== Os07g0563700 – Elongator complex protein 1, Oryza sativa [A0A0P0X802] ==

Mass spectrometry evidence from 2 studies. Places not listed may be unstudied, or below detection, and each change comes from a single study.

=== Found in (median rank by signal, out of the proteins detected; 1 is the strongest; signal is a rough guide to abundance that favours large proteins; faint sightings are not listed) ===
cultured cells: #650 of 1900 (1 study)
seed: #3600 of 6000 (1 study)
leaf: #5100 of 7800 (1 study)